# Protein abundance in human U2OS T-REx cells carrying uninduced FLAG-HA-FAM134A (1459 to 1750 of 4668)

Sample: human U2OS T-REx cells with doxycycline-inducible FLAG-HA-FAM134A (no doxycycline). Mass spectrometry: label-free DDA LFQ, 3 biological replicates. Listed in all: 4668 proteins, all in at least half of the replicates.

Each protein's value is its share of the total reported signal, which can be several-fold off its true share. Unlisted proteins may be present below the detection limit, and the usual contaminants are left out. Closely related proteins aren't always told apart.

1459. RPS27 (Small ribosomal subunit protein eS27) [P42677] | 77 ppm
1460. EML4 (Echinoderm microtubule-associated protein-like 4) [Q9HC35] | 77 ppm
1461. LYPLA1 (Acyl-protein thioesterase 1) [O75608] | 77 ppm
1462. CARM1 (Histone-arginine methyltransferase CARM1) [Q86X55] | 77 ppm
1463. S100A16 (Protein S100-A16) [Q96FQ6] | 77 ppm
1464. DNAAF5 (Dynein axonemal assembly factor 5) [Q86Y56] | 77 ppm
1465. DAGLB (Diacylglycerol lipase-beta) [Q8NCG7] | 77 ppm
1466. DYNC1LI2 (Cytoplasmic dynein 1 light intermediate chain 2) [O43237] | 77 ppm
1467. PDCL3 (Phosducin-like protein 3) [Q9H2J4] | 77 ppm
1468. RFC3 (Replication factor C subunit 3) [P40938] | 76 ppm
1469. RTN4 (Reticulon-4) [Q9NQC3] | 76 ppm
1470. ATXN10 (Ataxin-10) [Q9UBB4] | 76 ppm
1471. SNRPE (Small nuclear ribonucleoprotein E) [P62304] | 76 ppm
1472. QNG1 (Queuosine 5'-phosphate N-glycosylase/hydrolase) [Q5T6V5] | 76 ppm
1473. SEC23B (Protein transport protein Sec23B) [Q15437] | 76 ppm
1474. LTN1 (E3 ubiquitin-protein ligase listerin) [O94822] | 75 ppm
1475. PDPR (Pyruvate dehydrogenase phosphatase regulatory subunit, mitochondrial) [Q8NCN5] | 75 ppm
1476. HADH (Hydroxyacyl-coenzyme A dehydrogenase, mitochondrial) [Q16836] | 75 ppm
1477. M6PR (Cation-dependent mannose-6-phosphate receptor) [P20645] | 75 ppm
1478. RAB35 (Ras-related protein Rab-35) [Q15286] | 75 ppm
1479. NIPSNAP2 (Protein NipSnap homolog 2) [O75323] | 75 ppm
1480. MRPL15 (Large ribosomal subunit protein uL15m) [Q9P015] | 75 ppm
1481. MARCKSL1 (MARCKS-related protein) [P49006] | 75 ppm
1482. PPP2R5D (Serine/threonine-protein phosphatase 2A 56 kDa regulatory subunit delta isoform) [Q14738] | 75 ppm
1483. H1-0 (Histone H1.0) [P07305] | 75 ppm
1484. PRKAA1 (5'-AMP-activated protein kinase catalytic subunit alpha-1) [Q13131] | 75 ppm
1485. TFG (Protein TFG) [Q92734] | 75 ppm
1486. STRN (Striatin) [O43815] | 75 ppm
1487. SLC25A24 (Mitochondrial adenyl nucleotide antiporter SLC25A24) [Q6NUK1] | 75 ppm
1488. HNRNPDL (Heterogeneous nuclear ribonucleoprotein D-like) [O14979] | 75 ppm
1489. SUPT6H (Transcription elongation factor SPT6) [Q7KZ85] | 75 ppm
1490. TRMT1 (tRNA (guanine(26)-N(2))-dimethyltransferase) [Q9NXH9] | 74 ppm
1491. RAB21 (Ras-related protein Rab-21) [Q9UL25] | 74 ppm
1492. HNRNPAB (Heterogeneous nuclear ribonucleoprotein A/B) [Q99729] | 74 ppm
1493. MESD (LRP chaperone MESD) [Q14696] | 74 ppm
1494. LRRC40 (Leucine-rich repeat-containing protein 40) [Q9H9A6] | 74 ppm
1495. GNS (N-acetylglucosamine-6-sulfatase) [P15586] | 74 ppm
1496. CDK6 (Cyclin-dependent kinase 6) [Q00534] | 74 ppm
1497. DCXR (L-xylulose reductase) [Q7Z4W1] | 74 ppm
1498. UBR5 (E3 ubiquitin-protein ligase UBR5) [O95071] | 74 ppm
1499. NCOR2 (Nuclear receptor corepressor 2) [Q9Y618] | 74 ppm
1500. LUC7L3 (Luc7-like protein 3) [O95232] | 74 ppm
1501. RPAP3 (RNA polymerase II-associated protein 3) [Q9H6T3] | 74 ppm
1502. STUB1 (E3 ubiquitin-protein ligase CHIP) [Q9UNE7] | 73 ppm
1503. RAVER1 (Ribonucleoprotein PTB-binding 1) [Q8IY67] | 73 ppm
1504. DYNLL2 (Dynein light chain 2, cytoplasmic) [Q96FJ2] | 73 ppm
1505. ATP5ME (ATP synthase F(0) complex subunit e, mitochondrial) [P56385] | 73 ppm
1506. THUMPD1 (THUMP domain-containing protein 1) [Q9NXG2] | 73 ppm
1507. MRPL11 (Large ribosomal subunit protein uL11m) [Q9Y3B7] | 72 ppm
1508. ERCC6L (DNA excision repair protein ERCC-6-like) [Q2NKX8] | 72 ppm
1509. GTF3C3 (General transcription factor 3C polypeptide 3) [Q9Y5Q9] | 72 ppm
1510. PCLAF (PCNA-associated factor) [Q15004] | 72 ppm
1511. RNF114 (E3 ubiquitin-protein ligase RNF114) [Q9Y508] | 72 ppm
1512. SERPINB6 (Serpin B6) [P35237] | 72 ppm
1513. CHMP5 (Charged multivesicular body protein 5) [Q9NZZ3] | 72 ppm
1514. PACSIN2 (Protein kinase C and casein kinase substrate in neurons protein 2) [Q9UNF0] | 72 ppm
1515. CSNK1A1 (Casein kinase I isoform alpha) [P48729] | 71 ppm
1516. CLASP1 (CLIP-associating protein 1) [Q7Z460] | 71 ppm
1517. DNM1 (Dynamin-1) [Q05193] | 71 ppm
1518. DDAH1 (N(G),N(G)-dimethylarginine dimethylaminohydrolase 1) [O94760] | 71 ppm
1519. SLC4A1AP (Kanadaptin) [Q9BWU0] | 70 ppm
1520. PTCD3 (Small ribosomal subunit protein mS39) [Q96EY7] | 70 ppm
1521. PSME3IP1 (PSME3-interacting protein) [Q9GZU8] | 70 ppm
1522. GCLM (Glutamate--cysteine ligase regulatory subunit) [P48507] | 70 ppm
1523. ATP1B1 (Sodium/potassium-transporting ATPase subunit beta-1) [P05026] | 70 ppm
1524. RAB18 (Ras-related protein Rab-18) [Q9NP72] | 70 ppm
1525. SQSTM1 (Sequestosome-1) [Q13501] | 70 ppm
1526. SNRPB2 (U2 small nuclear ribonucleoprotein B'') [P08579] | 70 ppm
1527. ZC3H15 (Zinc finger CCCH domain-containing protein 15) [Q8WU90] | 69 ppm
1528. WBP2 (WW domain-binding protein 2) [Q969T9] | 69 ppm
1529. NUP133 (Nuclear pore complex protein Nup133) [Q8WUM0] | 69 ppm
1530. C11orf68 (UPF0696 protein C11orf68) [Q9H3H3] | 69 ppm
1531. GBA1 (Lysosomal acid glucosylceramidase) [P04062] | 69 ppm
1532. MRPL4 (Large ribosomal subunit protein uL4m) [Q9BYD3] | 69 ppm
1533. UBE2E1 (Ubiquitin-conjugating enzyme E2 E1) [P51965] | 69 ppm
1534. TECR (Very-long-chain enoyl-CoA reductase) [Q9NZ01] | 69 ppm
1535. MLH1 (DNA mismatch repair protein Mlh1) [P40692] | 69 ppm
1536. PDCD6 (Programmed cell death protein 6) [O75340] | 69 ppm
1537. PRRC2C (Protein PRRC2C) [Q9Y520] | 69 ppm
1538. CPNE1 (Copine-1) [Q99829] | 69 ppm
1539. GGH (Gamma-glutamyl hydrolase) [Q92820] | 68 ppm
1540. GBE1 (1,4-alpha-glucan-branching enzyme) [Q04446] | 68 ppm
1541. UQCRQ (Cytochrome b-c1 complex subunit 8) [O14949] | 68 ppm
1542. SUMF2 (Inactive C-alpha-formylglycine-generating enzyme 2) [Q8NBJ7] | 68 ppm
1543. PSMF1 (Proteasome inhibitor PI31 subunit) [Q92530] | 68 ppm
1544. TBCE (Tubulin-specific chaperone E) [Q15813] | 68 ppm
1545. U2SURP (U2 snRNP-associated SURP motif-containing protein) [O15042] | 68 ppm
1546. IQGAP3 (Ras GTPase-activating-like protein IQGAP3) [Q86VI3] | 68 ppm
1547. HBS1L (HBS1-like protein) [Q9Y450] | 68 ppm
1548. ATL2 (Atlastin-2) [Q8NHH9] | 68 ppm
1549. ARPC5 (Actin-related protein 2/3 complex subunit 5) [O15511] | 67 ppm
1550. ATP1B3 (Sodium/potassium-transporting ATPase subunit beta-3) [P54709] | 67 ppm
1551. CNN1 (Calponin-1) [P51911] | 67 ppm
1552. GTF2F2 (General transcription factor IIF subunit 2) [P13984] | 67 ppm
1553. FAHD2A (Oxaloacetate tautomerase FAHD2A, mitochondrial) [Q96GK7] | 67 ppm
1554. TACO1 (Translational activator of cytochrome c oxidase 1) [Q9BSH4] | 67 ppm
1555. RNF20 (E3 ubiquitin-protein ligase BRE1A) [Q5VTR2] | 67 ppm
1556. SRP19 (Signal recognition particle 19 kDa protein) [P09132] | 67 ppm
1557. TFAM (Transcription factor A, mitochondrial) [Q00059] | 67 ppm
1558. CRABP2 (Cellular retinoic acid-binding protein 2) [P29373] | 67 ppm
1559. RBX1 (E3 ubiquitin-protein ligase RBX1) [P62877] | 67 ppm
1560. PLIN2 (Perilipin-2) [Q99541] | 66 ppm
1561. HSD17B12 (Very-long-chain 3-oxoacyl-CoA reductase) [Q53GQ0] | 66 ppm
1562. DLGAP5 (Disks large-associated protein 5) [Q15398] | 66 ppm
1563. NDUFS1 (NADH-ubiquinone oxidoreductase 75 kDa subunit, mitochondrial) [P28331] | 66 ppm
1564. LANCL2 (LanC-like protein 2) [Q9NS86] | 66 ppm
1565. NUDT11 (Diphosphoinositol polyphosphate phosphohydrolase 3-beta) [Q96G61] | 66 ppm
1566. ZRANB2 (Zinc finger Ran-binding domain-containing protein 2) [O95218] | 66 ppm
1567. TTC4 (Tetratricopeptide repeat protein 4) [O95801] | 66 ppm
1568. MRPL1 (Large ribosomal subunit protein uL1m) [Q9BYD6] | 65 ppm
1569. P3H1 (Prolyl 3-hydroxylase 1) [Q32P28] | 65 ppm
1570. CFAP20 (Cilia- and flagella-associated protein 20) [Q9Y6A4] | 65 ppm
1571. GYG1 (Glycogenin-1) [P46976] | 65 ppm
1572. RMDN1 (Regulator of microtubule dynamics protein 1) [Q96DB5] | 65 ppm
1573. ARAP3 (Arf-GAP with Rho-GAP domain, ANK repeat and PH domain-containing protein 3) [Q8WWN8] | 65 ppm
1574. NIF3L1 (NIF3-like protein 1) [Q9GZT8] | 65 ppm
1575. NDUFA4 (Cytochrome c oxidase subunit NDUFA4) [O00483] | 65 ppm
1576. SNRPG/SNRPGP15 (Small nuclear ribonucleoprotein G) [P62308] | 65 ppm
1577. YTHDF1 (YTH domain-containing family protein 1) [Q9BYJ9] | 65 ppm
1578. ARFGAP2 (ADP-ribosylation factor GTPase-activating protein 2) [Q8N6H7] | 65 ppm
1579. MRPS23 (Small ribosomal subunit protein mS23) [Q9Y3D9] | 65 ppm
1580. ALDH6A1 (Methylmalonate-semialdehyde/malonate-semialdehyde dehydrogenase [acylating], mitochondrial) [Q02252] | 65 ppm
1581. DUSP12 (Dual specificity protein phosphatase 12) [Q9UNI6] | 64 ppm
1582. NDUFAB1 (Acyl carrier protein, mitochondrial) [O14561] | 64 ppm
1583. BUD31 (Protein BUD31 homolog) [P41223] | 64 ppm
1584. L2HGDH (L-2-hydroxyglutarate dehydrogenase, mitochondrial) [Q9H9P8] | 64 ppm
1585. DNAJC13 (DnaJ homolog subfamily C member 13) [O75165] | 64 ppm
1586. MRPS16 (Small ribosomal subunit protein bS16m) [Q9Y3D3] | 64 ppm
1587. MAP2K2 (Dual specificity mitogen-activated protein kinase kinase 2) [P36507] | 64 ppm
1588. COMMD4 (COMM domain-containing protein 4) [Q9H0A8] | 64 ppm
1589. ETHE1 (Persulfide dioxygenase ETHE1, mitochondrial) [O95571] | 64 ppm
1590. HNRNPC (Heterogeneous nuclear ribonucleoproteins C1/C2) [P07910] | 64 ppm
1591. TXNDC9 (Thioredoxin domain-containing protein 9) [O14530] | 64 ppm
1592. ACSL4 (Long-chain-fatty-acid--CoA ligase 4) [O60488] | 64 ppm
1593. CYB5B (Cytochrome b5 type B) [O43169] | 64 ppm
1594. GOLPH3 (Golgi phosphoprotein 3) [Q9H4A6] | 64 ppm
1595. RBM27 (RNA-binding protein 27) [Q9P2N5] | 63 ppm
1596. FAM91A1 (Protein FAM91A1) [Q658Y4] | 63 ppm
1597. TIMM50 (Mitochondrial import inner membrane translocase subunit TIM50) [Q3ZCQ8] | 63 ppm
1598. GCLC (Glutamate--cysteine ligase catalytic subunit) [P48506] | 63 ppm
1599. XPOT (Exportin-T) [O43592] | 63 ppm
1600. DHX30 (ATP-dependent RNA helicase DHX30) [Q7L2E3] | 63 ppm
1601. SCYL1 (N-terminal kinase-like protein) [Q96KG9] | 63 ppm
1602. TM9SF3 (Transmembrane 9 superfamily member 3) [Q9HD45] | 63 ppm
1603. PGM3 (Phosphoacetylglucosamine mutase) [O95394] | 63 ppm
1604. EIF1AX/EIF1AY (Eukaryotic translation initiation factor 1A, X-chromosomal) [P47813] | 63 ppm
1605. KPNA3 (Importin subunit alpha-4) [O00505] | 63 ppm
1606. LUC7L (Putative RNA-binding protein Luc7-like 1) [Q9NQ29] | 63 ppm
1607. ILKAP (Integrin-linked kinase-associated serine/threonine phosphatase 2C) [Q9H0C8] | 63 ppm
1608. PLXNA1 (Plexin-A1) [Q9UIW2] | 63 ppm
1609. MOGS (Mannosyl-oligosaccharide glucosidase) [Q13724] | 63 ppm
1610. DHCR24 (Delta(24)-sterol reductase) [Q15392] | 63 ppm
1611. CDC20 (Cell division cycle protein 20 homolog) [Q12834] | 62 ppm
1612. PGLS (6-phosphogluconolactonase) [O95336] | 62 ppm
1613. SPCS3 (Signal peptidase complex subunit 3) [P61009] | 62 ppm
1614. TTC1 (Tetratricopeptide repeat protein 1) [Q99614] | 62 ppm
1615. ARMT1 (Damage-control phosphatase ARMT1) [Q9H993] | 62 ppm
1616. GPX8 (Probable glutathione peroxidase 8) [Q8TED1] | 62 ppm
1617. SHMT1 (Serine hydroxymethyltransferase, cytosolic) [P34896] | 62 ppm
1618. TOR1AIP1 (Torsin-1A-interacting protein 1) [Q5JTV8] | 62 ppm
1619. IRGQ (Immunity-related GTPase family Q protein) [Q8WZA9] | 62 ppm
1620. PIN1 (Peptidyl-prolyl cis-trans isomerase NIMA-interacting 1) [Q13526] | 62 ppm
1621. MRPS2 (Small ribosomal subunit protein uS2m) [Q9Y399] | 62 ppm
1622. NUDCD2 (NudC domain-containing protein 2) [Q8WVJ2] | 62 ppm
1623. DARS2 (Aspartate--tRNA ligase, mitochondrial) [Q6PI48] | 62 ppm
1624. RRM2B (Ribonucleoside-diphosphate reductase subunit M2 B) [Q7LG56] | 62 ppm
1625. UBE2T (Ubiquitin-conjugating enzyme E2 T) [Q9NPD8] | 62 ppm
1626. FAM114A1 (Protein NOXP20) [Q8IWE2] | 62 ppm
1627. MLEC (Malectin) [Q14165] | 61 ppm
1628. TMEM43 (Transmembrane protein 43) [Q9BTV4] | 61 ppm
1629. NEDD8 (Ubiquitin-like protein NEDD8) [Q15843] | 61 ppm
1630. ABHD10 (Palmitoyl-protein thioesterase ABHD10, mitochondrial) [Q9NUJ1] | 61 ppm
1631. CHMP1A (Charged multivesicular body protein 1a) [Q9HD42] | 61 ppm
1632. PHF5A (PHD finger-like domain-containing protein 5A) [Q7RTV0] | 61 ppm
1633. MAD1L1 (Mitotic spindle assembly checkpoint protein MAD1) [Q9Y6D9] | 61 ppm
1634. TJP2 (Tight junction protein 2) [Q9UDY2] | 61 ppm
1635. UBE4B (Ubiquitin conjugation factor E4 B) [O95155] | 61 ppm
1636. PEF1 (Peflin) [Q9UBV8] | 61 ppm
1637. MRPL3 (Large ribosomal subunit protein uL3m) [P09001] | 61 ppm
1638. QDPR (Dihydropteridine reductase) [P09417] | 61 ppm
1639. H2AC20/H2AC18 (Histone H2A type 2-C) [Q16777] | 61 ppm
1640. PTGR2 (Prostaglandin reductase 2) [Q8N8N7] | 61 ppm
1641. PPM1F (Protein phosphatase 1F) [P49593] | 61 ppm
1642. SEC24B (Protein transport protein Sec24B) [O95487] | 60 ppm
1643. NUP85 (Nuclear pore complex protein Nup85) [Q9BW27] | 60 ppm
1644. UQCRH/UQCRHL (Cytochrome b-c1 complex subunit 6, mitochondrial) [P07919] | 60 ppm
1645. UBQLN4 (Ubiquilin-4) [Q9NRR5] | 60 ppm
1646. NOLC1 (Nucleolar and coiled-body phosphoprotein 1) [Q14978] | 60 ppm
1647. MCCC2 (Methylcrotonoyl-CoA carboxylase beta chain, mitochondrial) [Q9HCC0] | 60 ppm
1648. PELO (Protein pelota homolog) [Q9BRX2] | 60 ppm
1649. CKMT1A (Creatine kinase U-type, mitochondrial) [P12532] | 60 ppm
1650. PCYOX1 (Prenylcysteine oxidase 1) [Q9UHG3] | 60 ppm
1651. CSRP2 (Cysteine and glycine-rich protein 2) [Q16527] | 60 ppm
1652. PYCR3 (Pyrroline-5-carboxylate reductase 3) [Q53H96] | 60 ppm
1653. VPS4A (Vacuolar protein sorting-associated protein 4A) [Q9UN37] | 60 ppm
1654. AFDN (Afadin) [P55196] | 60 ppm
1655. HNRNPA0 (Heterogeneous nuclear ribonucleoprotein A0) [Q13151] | 60 ppm
1656. ACTR1B (Beta-centractin) [P42025] | 60 ppm
1657. ENOPH1 (Enolase-phosphatase E1) [Q9UHY7] | 60 ppm
1658. COMMD8 (COMM domain-containing protein 8) [Q9NX08] | 60 ppm
1659. DDB2 (DNA damage-binding protein 2) [Q92466] | 59 ppm
1660. NIT1 (Deaminated glutathione amidase) [Q86X76] | 59 ppm
1661. NEMF (Ribosome quality control complex subunit NEMF) [O60524] | 59 ppm
1662. NEK7 (Serine/threonine-protein kinase Nek7) [Q8TDX7] | 59 ppm
1663. CTTNBP2NL (CTTNBP2 N-terminal-like protein) [Q9P2B4] | 59 ppm
1664. POLR2H (DNA-directed RNA polymerases I, II, and III subunit RPABC3) [P52434] | 59 ppm
1665. NUBP2 (Cytosolic Fe-S cluster assembly factor NUBP2) [Q9Y5Y2] | 59 ppm
1666. KNSTRN (Small kinetochore-associated protein) [Q9Y448] | 59 ppm
1667. MRPS35 (Small ribosomal subunit protein mS35) [P82673] | 59 ppm
1668. ATP5IF1 (ATPase inhibitor, mitochondrial) [Q9UII2] | 59 ppm
1669. MRPL37 (Large ribosomal subunit protein mL37) [Q9BZE1] | 59 ppm
1670. PTP4A2 (Protein tyrosine phosphatase type IVA 2) [Q12974] | 58 ppm
1671. CIAO2B (Cytosolic iron-sulfur assembly component 2B) [Q9Y3D0] | 58 ppm
1672. ENY2 (Transcription and mRNA export factor ENY2) [Q9NPA8] | 58 ppm
1673. DTD1 (D-aminoacyl-tRNA deacylase 1) [Q8TEA8] | 58 ppm
1674. FXR1 (RNA-binding protein FXR1) [P51114] | 58 ppm
1675. NUDCD1 (NudC domain-containing protein 1) [Q96RS6] | 58 ppm
1676. DDX47 (Probable ATP-dependent RNA helicase DDX47) [Q9H0S4] | 58 ppm
1677. HNRNPR (Heterogeneous nuclear ribonucleoprotein R) [O43390] | 58 ppm
1678. CRIP2 (Cysteine-rich protein 2) [P52943] | 58 ppm
1679. UQCRB (Cytochrome b-c1 complex subunit 7) [P14927] | 58 ppm
1680. QRICH1 (Transcriptional regulator QRICH1) [Q2TAL8] | 58 ppm
1681. SCCPDH (Saccharopine dehydrogenase-like oxidoreductase) [Q8NBX0] | 58 ppm
1682. FKBP8 (Peptidyl-prolyl cis-trans isomerase FKBP8) [Q14318] | 58 ppm
1683. AP1M1 (AP-1 complex subunit mu-1) [Q9BXS5] | 58 ppm
1684. RHOG (Rho-related GTP-binding protein RhoG) [P84095] | 57 ppm
1685. WDHD1 (WD repeat and HMG-box DNA-binding protein 1) [O75717] | 57 ppm
1686. PLOD2 (Procollagen-lysine,2-oxoglutarate 5-dioxygenase 2) [O00469] | 57 ppm
1687. CDC5L (Cell division cycle 5-like protein) [Q99459] | 57 ppm
1688. GPX4 (Phospholipid hydroperoxide glutathione peroxidase GPX4) [P36969] | 57 ppm
1689. CSTF1 (Cleavage stimulation factor subunit 1) [Q05048] | 57 ppm
1690. OSBPL1A (Oxysterol-binding protein-related protein 1) [Q9BXW6] | 57 ppm
1691. COMMD9 (COMM domain-containing protein 9) [Q9P000] | 57 ppm
1692. AP3D1 (AP-3 complex subunit delta-1) [O14617] | 56 ppm
1693. POLR2E (DNA-directed RNA polymerases I, II, and III subunit RPABC1) [P19388] | 56 ppm
1694. SUPT16H (FACT complex subunit SPT16) [Q9Y5B9] | 56 ppm
1695. TMEM109 (Voltage-gated monoatomic cation channel TMEM109) [Q9BVC6] | 56 ppm
1696. CEP43 (Centrosomal protein 43) [O95684] | 56 ppm
1697. NELFA (Negative elongation factor A) [Q9H3P2] | 56 ppm
1698. TUBA1A (Tubulin alpha-1A chain) [Q71U36] | 56 ppm
1699. EXOC1 (Exocyst complex component 1) [Q9NV70] | 56 ppm
1700. PRPSAP1 (Phosphoribosyl pyrophosphate synthase-associated protein 1) [Q14558] | 56 ppm
1701. PIP4K2C (Phosphatidylinositol 5-phosphate 4-kinase type-2 gamma) [Q8TBX8] | 56 ppm
1702. TPP1 (Tripeptidyl-peptidase 1) [O14773] | 56 ppm
1703. ASPH (Aspartyl/asparaginyl beta-hydroxylase) [Q12797] | 55 ppm
1704. LMNB2 (Lamin-B2) [Q03252] | 55 ppm
1705. GAMT (Guanidinoacetate N-methyltransferase) [Q14353] | 55 ppm
1706. PTGR1 (Prostaglandin reductase 1) [Q14914] | 55 ppm
1707. INF2 (Inverted formin-2) [Q27J81] | 55 ppm
1708. EMD (Emerin) [P50402] | 55 ppm
1709. KDM3B (Lysine-specific demethylase 3B) [Q7LBC6] | 55 ppm
1710. TST (Thiosulfate sulfurtransferase) [Q16762] | 55 ppm
1711. HS1BP3 (HCLS1-binding protein 3) [Q53T59] | 55 ppm
1712. CDK11B (Cyclin-dependent kinase 11B) [P21127] | 55 ppm
1713. PSMB8 (Proteasome subunit beta type-8) [P28062] | 55 ppm
1714. IGF2BP2 (Insulin-like growth factor 2 mRNA-binding protein 2) [Q9Y6M1] | 55 ppm
1715. TSPYL5 (Testis-specific Y-encoded-like protein 5) [Q86VY4] | 55 ppm
1716. HNRNPA3 (Heterogeneous nuclear ribonucleoprotein A3) [P51991] | 55 ppm
1717. COMMD2 (COMM domain-containing protein 2) [Q86X83] | 55 ppm
1718. CPA4 (Carboxypeptidase A4) [Q9UI42] | 55 ppm
1719. PMS2 (Mismatch repair endonuclease PMS2) [P54278] | 55 ppm
1720. PDE12 (2',5'-phosphodiesterase 12) [Q6L8Q7] | 54 ppm
1721. PLOD3 (Multifunctional procollagen lysine hydroxylase and glycosyltransferase LH3) [O60568] | 54 ppm
1722. TRAF2 (TNF receptor-associated factor 2) [Q12933] | 54 ppm
1723. ADPRS (ADP-ribosylhydrolase ARH3) [Q9NX46] | 54 ppm
1724. MRPL47 (Large ribosomal subunit protein uL29m) [Q9HD33] | 54 ppm
1725. PDLIM1 (PDZ and LIM domain protein 1) [O00151] | 54 ppm
1726. PHPT1 (14 kDa phosphohistidine phosphatase) [Q9NRX4] | 54 ppm
1727. TMED9 (Transmembrane emp24 domain-containing protein 9) [Q9BVK6] | 54 ppm
1728. ZNF207 (BUB3-interacting and GLEBS motif-containing protein ZNF207) [O43670] | 54 ppm
1729. PARVA (Alpha-parvin) [Q9NVD7] | 54 ppm
1730. SH3BGRL (Adapter SH3BGRL) [O75368] | 54 ppm
1731. HSPB8 (Heat shock protein beta-8) [Q9UJY1] | 54 ppm
1732. CD151 (CD151 antigen) [P48509] | 54 ppm
1733. HIGD1A (HIG1 domain family member 1A, mitochondrial) [Q9Y241] | 54 ppm
1734. NUDT9 (ADP-ribose pyrophosphatase, mitochondrial) [Q9BW91] | 54 ppm
1735. RTN3 (Reticulon-3) [O95197] | 54 ppm
1736. SNAP29 (Synaptosomal-associated protein 29) [O95721] | 53 ppm
1737. EMG1 (Ribosomal RNA small subunit methyltransferase NEP1) [Q92979] | 53 ppm
1738. CRMP1 (Dihydropyrimidinase-related protein 1) [Q14194] | 53 ppm
1739. SRSF11 (Serine/arginine-rich splicing factor 11) [Q05519] | 53 ppm
1740. H3BN98 (40S ribosomal protein S15a) | 53 ppm
1741. UBA5 (Ubiquitin-like modifier-activating enzyme 5) [Q9GZZ9] | 53 ppm
1742. CLTB (Clathrin light chain B) [P09497] | 53 ppm
1743. COMMD1 (COMM domain-containing protein 1) [Q8N668] | 53 ppm
1744. NELFE (Negative elongation factor E) [P18615] | 53 ppm
1745. LSM12 (Protein LSM12) [Q3MHD2] | 53 ppm
1746. CTDP1 (RNA polymerase II subunit A C-terminal domain phosphatase) [Q9Y5B0] | 53 ppm
1747. CWC27 (Spliceosome-associated protein CWC27 homolog) [Q6UX04] | 53 ppm
1748. TRMT6 (tRNA (adenine(58)-N(1))-methyltransferase non-catalytic subunit TRM6) [Q9UJA5] | 53 ppm
1749. SKIC8 (Superkiller complex protein 8) [Q9GZS3] | 53 ppm
1750. TUBGCP2 (Gamma-tubulin complex component 2) [Q9BSJ2] | 53 ppm